**Protein abundance in Staphylococcus aureus USA300 LAC cells after 3 hours of growth in TSB [1-243 of 1944]**

The community-associated, methicillin-resistant strain USA300 LAC was grown in tryptic soy broth, and cell pellets were collected 3 hours into growth, when the culture is still expanding rapidly. The cells were separated from the culture supernatant, lysed, digested and analysed by data-independent acquisition on a trapped ion mobility mass spectrometer. Proteins were matched against a deep spectral library built from the same strain.

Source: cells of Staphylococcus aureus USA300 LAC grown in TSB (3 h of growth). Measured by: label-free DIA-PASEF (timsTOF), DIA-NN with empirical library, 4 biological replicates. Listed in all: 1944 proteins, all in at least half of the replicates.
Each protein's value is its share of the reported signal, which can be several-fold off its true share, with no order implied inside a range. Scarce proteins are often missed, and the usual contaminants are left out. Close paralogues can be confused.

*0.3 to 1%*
Alkyl hydroperoxide reductase C (ahpC) [Q2FJN4]; ATP synthase subunit alpha (atpA) [Q2FF22]; ATP synthase subunit beta (atpD) [Q2FF24]; Cysteine synthase (cysK) [A0A0H2XFQ3]; Purine nucleoside phosphorylase DeoD-type (deoD) [A0A0H2XEF6]; Chaperone protein DnaK (dnaK) [Q2FGE3]; Enolase (eno) [Q2FIL7]; Fructose-bisphosphate aldolase (fba) [A0A0H2XHZ5]; Formate--tetrahydrofolate ligase (fhs) [Q2FG06]; Flotillin-like protein FloA (floA) [Q2FGF0]; Ribosome-recycling factor (frr) [Q2FHH9].
Cell division protein FtsZ (ftsZ) [A0A0H2XK58]; Elongation factor G (fusA) [Q2FJ93]; Glyceraldehyde-3-phosphate dehydrogenase (gap) [A0A0H2XHX6]; Aspartyl/glutamyl-tRNA(Asn/Gln) amidotransferase subunit B (gatB) [Q2FFJ6]; Glutamine synthetase (glnA) [A0A0H2XHM8]; Inosine-5'-monophosphate dehydrogenase (guaB) [Q2FJM6]; L-lactate dehydrogenase 1 (ldh1) [Q2FK29]; Dihydrolipoyl dehydrogenase (lpdA) [A0A0H2XIQ2]; Probable malate:quinone oxidoreductase (mqo) [A0A0H2XHG3]; Pyruvate dehydrogenase E1 component subunit alpha (pdhA) [A0A0H2XHD5]; Pyruvate dehydrogenase E1 component subunit beta (pdhB) [A0A0H2XFH8].
Phosphoglycerate kinase (pgk) [Q2FIM0]; Phosphate acetyltransferase (pta) [A0A0H2XHL4]; Phosphoribosylaminoimidazole-succinocarboxamide synthase (purC) [Q2FI12]; Bifunctional purine biosynthesis protein PurH (purH) [Q2FI05]; Phosphoribosylformylglycinamidine synthase subunit PurL (purL) [Q2FI09]; Phosphoribosylformylglycinamidine synthase subunit PurQ (purQ) [Q2FI10]; Pyruvate kinase (pyk) [Q2FG40]; Dihydroorotase (pyrC) [A0A0H2XIA8]; Large ribosomal subunit protein uL1 (rplA) [Q2FJA2]; Large ribosomal subunit protein uL4 (rplD) [Q2FEP0]; Large ribosomal subunit protein uL5 (rplE) [Q2FEQ1].
Large ribosomal subunit protein uL6 (rplF) [Q2FEQ4]; Large ribosomal subunit protein uL11 (rplK) [Q2FJA3]; Large ribosomal subunit protein uL13 (rplM) [Q2FES1]; Large ribosomal subunit protein uL15 (rplO) [Q2FEQ8]; Large ribosomal subunit protein uL16 (rplP) [Q2FEP6]; Large ribosomal subunit protein bL19 (rplS) [Q2FHJ7]; Large ribosomal subunit protein bL20 (rplT) [Q2FG58]; Large ribosomal subunit protein bL21 (rplU) [Q2FG80]; Large ribosomal subunit protein uL22 (rplV) [Q2FEP4]; Large ribosomal subunit protein uL23 (rplW) [Q2FEP1]; Large ribosomal subunit protein bL25 (rplY) [Q2FJE0].
Large ribosomal subunit protein uL30 (rpmD) [Q2FEQ7]; Large ribosomal subunit protein bL36 (rpmJ) [Q2FER2]; DNA-directed RNA polymerase subunit alpha (rpoA) [Q2FER5]; DNA-directed RNA polymerase subunit beta' (rpoC) [Q2FJ97]; Small ribosomal subunit protein uS2 (rpsB) [Q2FHI2]; Small ribosomal subunit protein uS3 (rpsC) [Q2FEP5]; Small ribosomal subunit protein uS4 (rpsD) [Q2FG18]; Small ribosomal subunit protein uS5 (rpsE) [Q2FEQ6]; Small ribosomal subunit protein bS6 (rpsF) [Q2FJP8]; Small ribosomal subunit protein uS9 (rpsI) [Q2FES2]; Small ribosomal subunit protein uS10 (rpsJ) [Q2FEN8].
Small ribosomal subunit protein uS12 (rpsL) [Q2FJ95]; Small ribosomal subunit protein uS13 (rpsM) [Q2FER3]; Small ribosomal subunit protein uS17 (rpsQ) [Q2FEP8]; Acyl-CoA dehydrogenase (SAUSA300_0177) [A0A0H2XHB0]; Putative lipoprotein (SAUSA300_0372) [A0A0H2XH82]; ABC transporter, substrate-binding protein (SAUSA300_0618) [A0A0H2XI48]; Putative lipoprotein (SAUSA300_0693) [A0A0H2XH45]; Type II NADH:quinone oxidoreductase (SAUSA300_0844) [Q2FID4]; Dihydrolipoamide acetyltransferase component of pyruvate dehydrogenase complex (SAUSA300_0995) [A0A0H2XJG3]; UspA domain-containing protein (SAUSA300_1652) [A0A0H2XFW2]; UPF0478 protein SAUSA300_1685 (SAUSA300_1685) [Q2FFZ9].
Amino acid ABC transporter, amino acid-binding protein (SAUSA300_2359) [A0A0H2XK42]; Trigger factor (tig) [Q2FG61]; Triosephosphate isomerase (tpiA) [Q2FIL9]; Elongation factor Ts (tsf) [Q2FHI1]; Elongation factor Tu (tuf) [Q2FJ92].

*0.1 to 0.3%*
Acetate kinase (ackA) [Q2FG27]; Aconitate hydratase (acnA) [A0A0H2XKH5]; Adenylate kinase (adk) [A0A0H2XH09]; Accessory gene regulator protein A (agrA) [A0A0H2XH08]; Alkyl hydroperoxide reductase subunit F (ahpF) [A0A0H2XHQ4]; Arginine--tRNA ligase (argS) [Q2FJ29]; Asparagine--tRNA ligase (asnS) [Q2FGY6]; Alkaline shock protein 23 (asp23) [Q2FEV0]; ATP synthase gamma chain (atpG) [A0A0H2XEM3]; ATP synthase subunit delta (atpH) [Q2FF21]; Carbamoyl phosphate synthase large chain (carB) [Q2FHN5]; Catabolite control protein A (ccpA) [A0A0H2XH43]; Pyruvate oxidase (cidC) [A0A0H2XGE9]; ATP-dependent Clp protease proteolytic subunit (clpP) [Q2FIM5]; ATP-dependent Clp protease ATP-binding subunit ClpX (clpX) [Q2FG62]; Global transcriptional regulator CodY (codY) [Q2FHI3]; DEAD-box ATP-dependent RNA helicase CshA (cshA) [Q2FF45]; Beta sliding clamp (dnaN) [A0A0H2XHU3]; Elongation factor P (efp) [Q2FGJ3]; Type VII secretion system extracellular protein A (esxA) [A0A0H2XI99]; Septation ring formation regulator EzrA (ezrA) [Q2FG20]; Malonyl CoA-acyl carrier protein transacylase (fabD) [A0A0H2XJ76]; 3-oxoacyl-[acyl-carrier-protein] reductase (fabG) [A0A0H2XJC9]; Fructose-bisphosphate aldolase class 1 (fda) [Q2FDQ4]; Methicillin resistance protein FemB (femB) [A0A0H2XHG6].
Fructose specific permease (fruA) [A0A0H2XDY2]; Bacterial non-heme ferritin (ftnA) [Q2FFK2]; Cell division protein FtsA (ftsA) [A0A0H2XHQ1]; ATP-dependent zinc metalloprotease FtsH (ftsH) [A0A0H2XGW5]; Glutamyl-tRNA(Gln) amidotransferase subunit A (gatA) [Q2FFJ5]; Phosphoglucosamine mutase (glmM) [Q2FEX1]; Aerobic glycerol-3-phosphate dehydrogenase (glpD) [Q2FHD8]; Glutamate--tRNA ligase (gltX) [Q2FJB2]; Serine hydroxymethyltransferase (glyA) [Q2FF15]; Glycine--tRNA ligase (glyQS) [Q2FGF8]; 6-phosphogluconate dehydrogenase, decarboxylating (gnd) [A0A0H2XGG1]; 2,3-bisphosphoglycerate-dependent phosphoglycerate mutase (gpmA) [Q2FE81]; 2,3-bisphosphoglycerate-independent phosphoglycerate mutase (gpmI) [A0A0H2XHC4]; Chaperonin GroEL (groEL) [Q2FF95]; Co-chaperonin GroES (groES) [Q2FF94]; Protein GrpE (grpE) [Q2FGE2]; GMP synthase [glutamine-hydrolyzing] (guaA) [Q2FJM5]; Protein/nucleic acid deglycase HchA (hchA) [Q2FJ89]; Ribosome hibernation promotion factor (hpf) [Q2FIN9]; DNA-binding protein HU (hup) [A0A0H2XF50]; Isoleucine--tRNA ligase (ileS) [Q2FHP4]; Branched-chain-amino-acid aminotransferase (ilvE) [A0A0H2XIS2]; Translation initiation factor IF-2 (infB) [Q2FHG9]; Translation initiation factor IF-3 (infC) [Q2FG56]; Catalase (katA) [Q2FH99].
L-lactate dehydrogenase 2 (ldh2) [Q2FDQ7]; Lipoyl synthase (lipA) [Q2FIE9]; S-ribosylhomocysteine lyase (luxS) [Q2FEZ4]; Lysine--tRNA ligase (lysS) [Q2FJC3]; 1,4-dihydroxy-2-naphthoyl-CoA synthase (menB) [A0A0H2XH50]; S-adenosylmethionine synthase (metK) [Q2FFV6]; Methionine--tRNA ligase (metS) [A0A0H2XID2]; Transcription termination/antitermination protein NusA (nusA) [A0A0H2XEX6]; Pyridoxal 5'-phosphate synthase subunit PdxS (pdxS) [Q2FJC1]; Oligopeptidase F (pepF) [A0A0H2XIW1]; ATP-dependent 6-phosphofructokinase (pfkA) [A0A0H2XGD7]; Glucose-6-phosphate isomerase (pgi) [Q2FIB3]; Polyribonucleotide nucleotidyltransferase (pnp) [Q2FHG4]; Probable manganese-dependent inorganic pyrophosphatase (ppaC) [Q2FFH6]; Proline--tRNA ligase (proS) [Q2FHH5]; Ribose-phosphate pyrophosphokinase (prs) [A0A0H2XHB4]; Foldase protein PrsA (prsA) [Q2FFQ5]; PTS system glucose-specific EIICBA component (ptsG) [Q2FK73]; Phosphocarrier protein HPr (ptsH) [A0A0H2XHT7]; Phosphoenolpyruvate-protein phosphotransferase (ptsI) [A0A0H2XJZ3]; Adenylosuccinate synthetase (purA) [A0A0H2XG07]; Adenylosuccinate lyase (purB) [Q2FFI7]; Phosphoribosylamine--glycine ligase (purD) [A0A0H2XFS4]; Amidophosphoribosyltransferase (purF) [A0A0H2XFY4]; N5-carboxyaminoimidazole ribonucleotide synthase (purK) [A0A0H2XEX9].
Phosphoribosylformylglycinamidine cyclo-ligase (purM) [Q2FI07]; Phosphoribosylformylglycinamidine synthase subunit PurS (purS) [A0A0H2XGZ9]; Orotate phosphoribosyltransferase (pyrE) [A0A0H2XH75]; CTP synthase (pyrG) [Q2FF01]; Uridylate kinase (pyrH) [Q2FHI0]; Probable quinol oxidase subunit 2 (qoxA) [Q2FI17]; Probable quinol oxidase subunit 1 (qoxB) [Q2FI18]; Protein RecA (recA) [A0A0H2XFW9]; Ribonuclease J 2 (rnj2) [Q2FHG3]; Large ribosomal subunit protein uL2 (rplB) [Q2FEP2]; Large ribosomal subunit protein uL3 (rplC) [Q2FEN9]; Large ribosomal subunit protein bL9 (rplI) [Q2FKP1]; Large ribosomal subunit protein bL12 (rplL) [Q2FJA0]; Large ribosomal subunit protein bL17 (rplQ) [Q2FER6]; Large ribosomal subunit protein uL18 (rplR) [Q2FEQ5]; Large ribosomal subunit protein uL24 (rplX) [Q2FEQ0]; Large ribosomal subunit protein bL27 (rpmA) [Q2FG82]; Large ribosomal subunit protein bL28 (rpmB) [Q2FHL4]; Large ribosomal subunit protein uL29 (rpmC) [A0A0H2XHC7]; DNA-directed RNA polymerase subunit beta (rpoB) [Q2FJ98]; Small ribosomal subunit protein bS1 (rpsA) [A0A0H2XIC6]; Small ribosomal subunit protein uS7 (rpsG) [Q2FJ94]; Small ribosomal subunit protein uS8 (rpsH) [Q2FEQ3]; Small ribosomal subunit protein uS11 (rpsK) [Q2FER4]; Small ribosomal subunit protein bS21 (rpsU) [Q2FGE8].
Anti-sigma factor antagonist (rsbV) [A0A0H2XG98]; Serine-protein kinase RsbW (rsbW) [Q2FF59]; Transcriptional regulator SarA (sarA) [Q2FJ20]; HTH-type transcriptional regulator SarR (sarR) [Q2FEJ8]; Universal stress protein family (SAUSA300_0067) [A0A0H2XKH6]; DUF4242 domain-containing protein (SAUSA300_0173) [A0A0H2XJL5]; Probable acetyl-CoA acyltransferase (SAUSA300_0355) [Q2FJQ9]; Lipoprotein (SAUSA300_0437) [A0A0H2XFT9]; Nucleoid-associated protein SAUSA300_0453 (SAUSA300_0453) [Q2FJG3]; Polyribonucleotide nucleotidyltransferase (SAUSA300_0486) [A0A0H2XEG5]; Putative pyridoxal phosphate-dependent acyltransferase (SAUSA300_0535) [A0A0H2XJW8]; Ribonucleoside-diphosphate reductase (SAUSA300_0716) [A0A0H2XES4]; ribonucleoside-diphosphate reductase (SAUSA300_0717) [A0A0H2XI26]; Cold shock protein CspA (SAUSA300_0777) [A0A0H2XII8]; Lipoprotein (SAUSA300_0798) [A0A0H2XEA1]; UPF0337 protein SAUSA300_0816 (SAUSA300_0816) [Q2FIG2]; Iron-sulfur cluster assembly SufBD family protein SAUSA300_0822 (SAUSA300_0822) [Q2FIF6]; Putative peptidyl-prolyl cis-trans isomerase (SAUSA300_0857) [Q2FIC1]; Uncharacterized protein SAUSA300_0871 (SAUSA300_0871) [Q2FIA7]; Enoyl-[acyl-carrier-protein] reductase [NADPH] (SAUSA300_0912) [A0A0H2XIJ1]; DUF697 domain-containing protein (SAUSA300_0982) [A0A0H2XEX3]; Uncharacterized protein SAUSA300_1119 (SAUSA300_1119) [Q2FHL2]; UPF0154 protein SAUSA300_1240 (SAUSA300_1240) [A0A0H2XFT2]; ABC transporter, ATP-binding protein (SAUSA300_1285) [A0A0H2XGG6]; Scaffold protein Nfu/NifU N-terminal domain-containing protein (SAUSA300_1323) [A0A0H2XIM7].
Uncharacterized protein (SAUSA300_1495) [A0A0H2XGB2]; MutT/nudix family protein (SAUSA300_1624) [A0A0H2XGI9]; Putative NADP-dependent malic enzyme (SAUSA300_1648) [A0A0H2XH21]; 1-acyl-sn-glycerol-3-phosphate acyltransferases (SAUSA300_1673) [A0A0H2XI92]; Serine protease HtrA-like (SAUSA300_1674) [A0A0H2XGV4]; Maebl (SAUSA300_1684) [A0A0H2XJG9]; Phenylalanyl-tRNA synthetase (Beta subunit) (SAUSA300_1688) [A0A0H2XIH7]; YtxH domain-containing protein (SAUSA300_1698) [A0A0H2XFG6]; YtxH domain-containing protein (SAUSA300_1788) [A0A0H2XJW7]; UPF0342 protein SAUSA300_1795 (SAUSA300_1795) [Q2FFQ0]; Glucosamine-6-phosphate isomerase (SAUSA300_1804) [A0A0H2XH52]; Uncharacterized protein (SAUSA300_1904) [A0A0H2XG38]; Thioredoxin family protein (SAUSA300_1909) [A0A0H2XEY2]; Putative aldehyde dehydrogenase (SAUSA300_2076) [Q2FF06]; NAD(P)-binding domain-containing protein (SAUSA300_2097) [A0A0H2XJE5]; Iron-sulfur cluster carrier protein (SAUSA300_2125) [A0A0H2XGU4]; Iron compound ABC transporter, iron compound-binding protein (SAUSA300_2136) [A0A0H2XEB0]; Alkaline shock response membrane anchor protein AmaP (SAUSA300_2144) [A0A0H2XI39]; Iron compound ABC transporter, iron compound-binding protein (SAUSA300_2235) [A0A0H2XFG0]; 6-phosphogluconate dehydrogenase, decarboxylating (SAUSA300_2251) [A0A0H2XGA1]; Monooxygenase family protein (SAUSA300_2255) [A0A0H2XIU2]; Putative formate dehydrogenase SAUSA300_2258 (SAUSA300_2258) [Q2FEI5]; Oxidoreductase, short chain dehydrogenase/reductase family (SAUSA300_2275) [A0A0H2XK08]; DUF4889 domain-containing protein (SAUSA300_2328) [A0A0H2XJ64]; ABC transporter, ATP-binding protein (SAUSA300_2357) [A0A0H2XDP9].
Hydroxymethylglutaryl-CoA synthase (SAUSA300_2484) [A0A0H2XFD1]; succinate dehydrogenase (sdhA) [A0A0H2XHU1]; Protein translocase subunit SecA 1 (secA1) [Q2FIN8]; Serine--tRNA ligase (serS) [Q2FKP7]; Iron compound ABC transporter, iron compound-binding protein SirA (sirA) [A0A0H2XHK0]; Putative septation protein SpoVG (spoVG) [Q2FJE4]; Succinate--CoA ligase [ADP-forming] subunit beta (sucC) [Q2FHJ3]; Succinate--CoA ligase [ADP-forming] subunit alpha (sucD) [A0A0H2XIE1]; FeS assembly ATPase SufC (sufC) [A0A0H2XG15]; Ribitol-5-phosphate cytidylyltransferase 1 (tarI1) [Q2FK15]; Threonine--tRNA ligase (thrS) [Q2FG54]; Transketolase (tkt) [A0A0H2XIH6]; Signal transduction protein TRAP (traP) [Q2FFR1]; Methylenetetrahydrofolate--tRNA-(uracil-5-)-methyltransferase TrmFO (trmFO) [Q2FHI7]; Thioredoxin (trxA) [Q2FHT6]; Thioredoxin reductase (trxB) [A0A0H2XHQ2]; Uridine kinase (udk) [Q2FGB5]; Uracil phosphoribosyltransferase (upp) [Q2FF16]; Valine--tRNA ligase (valS) [Q2FG72]; Xanthine phosphoribosyltransferase (xpt) [Q2FJM8]; Ribosome-binding ATPase YchF (ychF) [A0A0H2XG28]; Glucose-6-phosphate 1-dehydrogenase (zwf) [A0A0H2XEQ2].

The most abundant proteins are ribosomal proteins, elongation factors Tu and G, glycolytic enzymes (phosphoglycerate kinase, enolase, pyruvate kinase, triosephosphate isomerase) and pyruvate dehydrogenase subunits, as expected for fast-growing cells.